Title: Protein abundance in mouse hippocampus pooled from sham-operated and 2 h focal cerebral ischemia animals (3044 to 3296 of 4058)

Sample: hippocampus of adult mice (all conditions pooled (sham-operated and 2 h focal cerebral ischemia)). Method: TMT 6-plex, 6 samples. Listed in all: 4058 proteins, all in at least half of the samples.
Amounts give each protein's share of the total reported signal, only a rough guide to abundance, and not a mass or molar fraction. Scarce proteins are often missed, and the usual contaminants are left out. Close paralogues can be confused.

Mmab, Corrinoid adenosyltransferase MMAB: 32 ppm
Otud7a, OTU domain-containing protein 7A: 32 ppm
Ophn1, Oligophrenin-1: 32 ppm
Sel1l, Protein sel-1 homolog 1: 32 ppm
Ncbp1, Nuclear cap-binding protein subunit 1: 32 ppm
Kif1b, Kinesin-like protein KIF1B: 31 ppm
Ctsz, Cathepsin Z: 31 ppm
Mrpl37, Large ribosomal subunit protein mL37: 31 ppm
Lysmd2, LysM and putative peptidoglycan-binding domain-containing protein 2: 31 ppm
Gys1, Glycogen [starch] synthase, muscle: 31 ppm
Apod, Apolipoprotein D: 31 ppm
Elmo1, Engulfment and cell motility protein 1: 31 ppm
Lsm4, U6 snRNA-associated Sm-like protein LSm4: 31 ppm
Cspg4, Chondroitin sulfate proteoglycan 4: 31 ppm
Pgs1, CDP-diacylglycerol--glycerol-3-phosphate 3-phosphatidyltransferase, mitochondrial: 31 ppm
Uba5, Ubiquitin-like modifier-activating enzyme 5: 31 ppm
Emc2, ER membrane protein complex subunit 2: 31 ppm
Mbd3, Methyl-CpG-binding domain protein 3: 31 ppm
Vps35l, VPS35 endosomal protein-sorting factor-like: 31 ppm
Mtmr12, Myotubularin-related protein 12: 31 ppm
Khdrbs3, KH domain-containing, RNA-binding, signal transduction-associated protein 3: 31 ppm
Thumpd3, tRNA (guanine(6)-N(2))-methyltransferase THUMP3: 31 ppm
Mios, GATOR2 complex protein MIOS: 31 ppm
Tp53bp1, TP53-binding protein 1: 31 ppm
Ppp1r1a, Protein phosphatase 1 regulatory subunit 1A: 31 ppm
Faim2, Protein lifeguard 2: 31 ppm
Q3UE31, Uncharacterized protein KIAA0930 homolog: 31 ppm
Tfam, Transcription factor A, mitochondrial: 31 ppm
Sf3a3, Splicing factor 3A subunit 3: 31 ppm
Sorcs3, VPS10 domain-containing receptor SorCS3: 31 ppm
Gid8, Glucose-induced degradation protein 8 homolog: 31 ppm
Tbc1d5, TBC1 domain family member 5: 31 ppm
Akap10, A-kinase anchor protein 10, mitochondrial: 31 ppm
Tmeff2, Tomoregulin-2: 31 ppm
Rtn4rl1, Reticulon-4 receptor-like 1: 31 ppm
Mrpl11, Large ribosomal subunit protein uL11m: 31 ppm
Pfdn1, Prefoldin subunit 1: 31 ppm
Arl6ip1, ADP-ribosylation factor-like protein 6-interacting protein 1: 31 ppm
Lamp1, Lysosome-associated membrane glycoprotein 1: 31 ppm
Clip3, CAP-Gly domain-containing linker protein 3: 31 ppm
Naa25, N-alpha-acetyltransferase 25, NatB auxiliary subunit: 30 ppm
Vta1, Vacuolar protein sorting-associated protein VTA1 homolog: 30 ppm
H1-4, Histone H1.4: 30 ppm
Thtpa, Thiamine-triphosphatase: 30 ppm
Vamp4, Vesicle-associated membrane protein 4: 30 ppm
Ubac1, Ubiquitin-associated domain-containing protein 1: 30 ppm
Ylpm1, YLP motif-containing protein 1: 30 ppm
Akt3, RAC-gamma serine/threonine-protein kinase: 30 ppm
Zmym3, Zinc finger MYM-type protein 3: 30 ppm
Prodh, Proline dehydrogenase 1, mitochondrial: 30 ppm
Dock1, Dedicator of cytokinesis protein 1: 30 ppm
Msra, Mitochondrial peptide methionine sulfoxide reductase: 30 ppm
Mtap, S-methyl-5'-thioadenosine phosphorylase: 30 ppm
Adcyap1r1, Pituitary adenylate cyclase-activating polypeptide type I receptor: 30 ppm
Rpl24, Large ribosomal subunit protein eL24: 30 ppm
Hdac6, Protein deacetylase HDAC6: 30 ppm
Adcy2, Adenylate cyclase type 2: 30 ppm
Btf3, Transcription factor BTF3: 30 ppm
Shoc2, Leucine-rich repeat protein SHOC-2: 30 ppm
Ubac2, Ubiquitin-associated domain-containing protein 2: 30 ppm
Hddc2, 5'-deoxynucleotidase HDDC2: 30 ppm
Nacad, NAC-alpha domain-containing protein 1: 30 ppm
Rragc, Ras-related GTP-binding protein C: 30 ppm
Hexa, Beta-hexosaminidase subunit alpha: 30 ppm
Abhd4, (Lyso)-N-acylphosphatidylethanolamine lipase: 30 ppm
Prkra, Interferon-inducible double-stranded RNA-dependent protein kinase activator A: 30 ppm
Pdlim1, PDZ and LIM domain protein 1: 30 ppm
Serpinc1, Antithrombin-III: 30 ppm
Camk1, Calcium/calmodulin-dependent protein kinase type 1: 29 ppm
Rnf31, E3 ubiquitin-protein ligase RNF31: 29 ppm
Map9, Microtubule-associated protein 9: 29 ppm
Pcm1, Pericentriolar material 1 protein: 29 ppm
Carhsp1, Calcium-regulated heat stable protein 1: 29 ppm
Borcs5, BLOC-1-related complex subunit 5: 29 ppm
Ptcd3, Small ribosomal subunit protein mS39: 29 ppm
Cstb, Cystatin-B: 29 ppm
Pex14, Peroxisomal membrane protein PEX14: 29 ppm
Rbm8a, RNA-binding protein 8A: 29 ppm
Rtf1, RNA polymerase-associated protein RTF1 homolog: 29 ppm
Rps6ka5, Ribosomal protein S6 kinase alpha-5: 29 ppm
Snrpa1, U2 small nuclear ribonucleoprotein A': 29 ppm
Nt5c1a, Cytosolic 5'-nucleotidase 1A: 29 ppm
Gadd45gip1, Large ribosomal subunit protein mL64: 29 ppm
Arvcf, Splicing regulator ARVCF: 29 ppm
Ccdc93, Coiled-coil domain-containing protein 93: 29 ppm
Ubl3, Ubiquitin-like protein 3: 29 ppm
Sdc4, Syndecan-4: 29 ppm
Rgs10, Regulator of G-protein signaling 10: 29 ppm
Tm9sf3, Transmembrane 9 superfamily member 3: 29 ppm
Magi1, Membrane-associated guanylate kinase, WW and PDZ domain-containing protein 1: 29 ppm
Fyco1, FYVE and coiled-coil domain-containing protein 1: 29 ppm
Ehd4, EH domain-containing protein 4: 29 ppm
Mogs, Mannosyl-oligosaccharide glucosidase: 29 ppm
Phospho1, Phosphoethanolamine/phosphocholine phosphatase: 29 ppm
Snrpb/Snrpn, Small nuclear ribonucleoprotein-associated protein B: 29 ppm
Mob1a/Mob1b, MOB kinase activator 1A: 28 ppm
Anp32b, Acidic leucine-rich nuclear phosphoprotein 32 family member B: 28 ppm
Bltp1, Bridge-like lipid transfer protein family member 1: 28 ppm
Zer1, Protein zer-1 homolog: 28 ppm
Zwint, Outer kinetochore KNL1 complex subunit ZWINT: 28 ppm
Prune2, Protein prune homolog 2: 28 ppm
Elfn1, Protein ELFN1: 28 ppm
Rims2, Regulating synaptic membrane exocytosis protein 2: 28 ppm
Spast, Spastin: 28 ppm
Ddhd1, Phospholipase DDHD1: 28 ppm
Slc22a17, Solute carrier family 22 member 17: 28 ppm
Gpt, Alanine aminotransferase 1: 28 ppm
Nop58, Nucleolar protein 58: 28 ppm
Bcat2, Branched-chain-amino-acid aminotransferase, mitochondrial: 28 ppm
Txn2, Thioredoxin, mitochondrial: 28 ppm
Snx32, Sorting nexin-32: 28 ppm
Clcn7, H(+)/Cl(-) exchange transporter 7: 28 ppm
Tbc1d8b, TBC1 domain family member 8B: 28 ppm
Smpd2, Sphingomyelin phosphodiesterase 2: 28 ppm
Lpcat1, Lysophosphatidylcholine acyltransferase 1: 28 ppm
Eif6, Eukaryotic translation initiation factor 6: 28 ppm
Nufip2, FMR1-interacting protein NUFIP2: 28 ppm
Sh3kbp1, SH3 domain-containing kinase-binding protein 1: 28 ppm
Mfsd4a, Major facilitator superfamily domain-containing protein 4A: 28 ppm
Tnfaip8l3, Tumor necrosis factor alpha-induced protein 8-like protein 3: 28 ppm
Spg7, Mitochondrial inner membrane m-AAA protease component paraplegin: 28 ppm
Vars2, Valine--tRNA ligase, mitochondrial: 28 ppm
Lims1, LIM and senescent cell antigen-like-containing domain protein 1: 28 ppm
Uqcc1, Ubiquinol-cytochrome c reductase complex assembly factor 1: 28 ppm
Cdh8, Cadherin-8: 28 ppm
Sun1, SUN domain-containing protein 1: 27 ppm
Tpd52l1, Tumor protein D53: 27 ppm
Smc1a, Structural maintenance of chromosomes protein 1A: 27 ppm
Asphd2, Aspartate beta-hydroxylase domain-containing protein 2: 27 ppm
Frrs1l, DOMON domain-containing protein FRRS1L: 27 ppm
Adar, Double-stranded RNA-specific adenosine deaminase: 27 ppm
Fto, Alpha-ketoglutarate-dependent dioxygenase FTO: 27 ppm
Gabra4, Gamma-aminobutyric acid receptor subunit alpha-4: 27 ppm
Fam120c, Constitutive coactivator of PPAR-gamma-like protein 2: 27 ppm
Ca14, Carbonic anhydrase 14: 27 ppm
Limch1, LIM and calponin homology domains-containing protein 1: 27 ppm
Gcc2, GRIP and coiled-coil domain-containing protein 2: 27 ppm
Nras, GTPase NRas: 27 ppm
Osbpl11, Oxysterol-binding protein-related protein 11: 27 ppm
Sdcbp, Syntenin-1: 27 ppm
Ccny, Cyclin-Y: 27 ppm
Clcn4, H(+)/Cl(-) exchange transporter 4: 27 ppm
Mrps26, Small ribosomal subunit protein mS26: 27 ppm
Ampd3, AMP deaminase 3: 27 ppm
Vti1b, Vesicle transport through interaction with t-SNAREs homolog 1B: 27 ppm
Gatb, Glutamyl-tRNA(Gln) amidotransferase subunit B, mitochondrial: 27 ppm
Tinagl1, Tubulointerstitial nephritis antigen-like: 27 ppm
Rpl22l1, Ribosomal protein eL22-like 1: 27 ppm
Tbcc, Tubulin-specific chaperone C: 27 ppm
Lsm14b, Protein LSM14 homolog B: 27 ppm
Hcn2, Potassium/sodium hyperpolarization-activated cyclic nucleotide-gated channel 2: 27 ppm
Ankrd13d, Ankyrin repeat domain-containing protein 13D: 27 ppm
Ache, Acetylcholinesterase: 27 ppm
Hdac2, Histone deacetylase 2: 27 ppm
Cr1l, Complement component receptor 1-like protein: 27 ppm
Slit1, Slit homolog 1 protein: 27 ppm
Rpe, Ribulose-phosphate 3-epimerase: 27 ppm
Ttc9, Tetratricopeptide repeat protein 9A: 27 ppm
Efr3a, Protein EFR3 homolog A: 27 ppm
Golga7, Golgin subfamily A member 7: 27 ppm
Syt13, Synaptotagmin-13: 27 ppm
Gprasp2, G-protein coupled receptor-associated sorting protein 2: 27 ppm
Tbl2, Transducin beta-like protein 2: 27 ppm
Rab2b, Ras-related protein Rab-2B: 27 ppm
Ube3c, Ubiquitin-protein ligase E3C: 26 ppm
Slc6a9, Sodium- and chloride-dependent glycine transporter 1: 26 ppm
Flnb, Filamin-B: 26 ppm
Copz1, Coatomer subunit zeta-1: 26 ppm
Dtx3, Probable E3 ubiquitin-protein ligase DTX3: 26 ppm
Ccdc43, Coiled-coil domain-containing protein 43: 26 ppm
Surf1, Surfeit locus protein 1: 26 ppm
Pon2, Serum paraoxonase/arylesterase 2: 26 ppm
Ddhd2, Triacylglycerol hydrolase DDHD2: 26 ppm
Dglucy, D-glutamate cyclase, mitochondrial: 26 ppm
Tub, Tubby protein: 26 ppm
Cope, Coatomer subunit epsilon: 26 ppm
Acsf3, Malonate--CoA ligase ACSF3, mitochondrial: 26 ppm
Nenf, Neudesin: 26 ppm
Ralbp1, RalA-binding protein 1: 26 ppm
Emc7, Endoplasmic reticulum membrane protein complex subunit 7: 26 ppm
Apoa2, Apolipoprotein A-II: 26 ppm
Cdc42ep4, Cdc42 effector protein 4: 26 ppm
Smarca5, SWI/SNF-related matrix-associated actin-dependent regulator of chromatin subfamily A member 5: 26 ppm
Magi3, Membrane-associated guanylate kinase, WW and PDZ domain-containing protein 3: 26 ppm
Mrpl18, Large ribosomal subunit protein uL18m: 26 ppm
Pqbp1, Polyglutamine-binding protein 1: 26 ppm
C1qc, Complement C1q subcomponent subunit C: 26 ppm
Ptk7, Inactive tyrosine-protein kinase 7: 26 ppm
Arl1, ADP-ribosylation factor-like protein 1: 26 ppm
Sars2, Serine--tRNA ligase, mitochondrial: 26 ppm
Bola3, BolA-like protein 3: 26 ppm
Tspyl4, Testis-specific Y-encoded-like protein 4: 26 ppm
Frmd4a/Frmd4b, FERM domain-containing protein 4A: 26 ppm
Txndc17, Thioredoxin domain-containing protein 17: 26 ppm
Pfdn6, Prefoldin subunit 6: 26 ppm
Camsap1, Calmodulin-regulated spectrin-associated protein 1: 26 ppm
Fam234b, Protein FAM234B: 26 ppm
Ncapd3, Condensin-2 complex subunit D3: 26 ppm
Coq6, Ubiquinone biosynthesis monooxygenase COQ6, mitochondrial: 26 ppm
Ltn1, E3 ubiquitin-protein ligase listerin: 26 ppm
Edil3, EGF-like repeat and discoidin I-like domain-containing protein 3: 26 ppm
Cacnb3, Voltage-dependent L-type calcium channel subunit beta-3: 26 ppm
Slc6a4, Sodium-dependent serotonin transporter: 25 ppm
Mtres1, Mitochondrial transcription rescue factor 1: 25 ppm
Trpv2, Transient receptor potential cation channel subfamily V member 2: 25 ppm
Mgst3, Glutathione S-transferase 3, mitochondrial: 25 ppm
Phldb1, Pleckstrin homology-like domain family B member 1: 25 ppm
Eefsec, Selenocysteine-specific elongation factor: 25 ppm
Abcg2, Broad substrate specificity ATP-binding cassette transporter ABCG2: 25 ppm
Heatr5b, HEAT repeat-containing protein 5B: 25 ppm
Pik3r2, Phosphatidylinositol 3-kinase regulatory subunit beta: 25 ppm
Sf3a2, Splicing factor 3A subunit 2: 25 ppm
Gmppb, Mannose-1-phosphate guanylyltransferase catalytic subunit beta: 25 ppm
Prpsap1, Phosphoribosyl pyrophosphate synthase-associated protein 1: 25 ppm
Smarca4, SWI/SNF-related matrix-associated actin-dependent regulator of chromatin subfamily A member 4: 25 ppm
Q9CYI0, Protein Njmu-R1: 25 ppm
Tm9sf2, Transmembrane 9 superfamily member 2: 25 ppm
Ccdc51, Mitochondrial potassium channel: 25 ppm
Mgrn1/Rnf157, E3 ubiquitin-protein ligase MGRN1: 25 ppm
Tacc2, Transforming acidic coiled-coil-containing protein 2: 25 ppm
Usp10, Ubiquitin carboxyl-terminal hydrolase 10: 25 ppm
Triap1, TP53-regulated inhibitor of apoptosis 1: 25 ppm
Strada, STE20-related kinase adapter protein alpha: 25 ppm
Gucy1a1, Guanylate cyclase soluble subunit alpha-1: 25 ppm
Nup155, Nuclear pore complex protein Nup155: 25 ppm
Emc3, ER membrane protein complex subunit 3: 25 ppm
Rufy1, RUN and FYVE domain-containing protein 1: 25 ppm
Dnajc19, Mitochondrial import inner membrane translocase subunit TIM14: 25 ppm
Peak1, Inactive tyrosine-protein kinase PEAK1: 25 ppm
Cfap36, Cilia- and flagella-associated protein 36: 25 ppm
Gatad2b, Transcriptional repressor p66-beta: 24 ppm
Fkbp15, FK506-binding protein 15: 24 ppm
Lyrm4, LYR motif-containing protein 4: 24 ppm
Kifap3, Kinesin-associated protein 3: 24 ppm
Ubqln4, Ubiquilin-4: 24 ppm
Ube2q1, Ubiquitin-conjugating enzyme E2 Q1: 24 ppm
Prkaa1, 5'-AMP-activated protein kinase catalytic subunit alpha-1: 24 ppm
Prrc1, Protein PRRC1: 24 ppm
Jmy, Junction-mediating and -regulatory protein: 24 ppm
Hsd11b1, 11-beta-hydroxysteroid dehydrogenase 1: 24 ppm
Ermp1, Endoplasmic reticulum metallopeptidase 1: 24 ppm
Ethe1, Persulfide dioxygenase ETHE1, mitochondrial: 24 ppm
Mrps9, Small ribosomal subunit protein uS9m: 24 ppm
Adora1, Adenosine receptor A1: 24 ppm
Coq5, 2-methoxy-6-polyprenyl-1,4-benzoquinol methylase, mitochondrial: 24 ppm
Ferry3, FERRY endosomal RAB5 effector complex subunit 3: 24 ppm
Acsl5, Long-chain-fatty-acid--CoA ligase 5: 24 ppm
Glmn, Glomulin: 24 ppm
Serpine2, Glia-derived nexin: 24 ppm
Prpf40a, Pre-mRNA-processing factor 40 homolog A: 24 ppm
As3mt, Arsenite methyltransferase: 24 ppm
Atg5, Autophagy protein 5: 24 ppm
Mtnd5, NADH-ubiquinone oxidoreductase chain 5: 24 ppm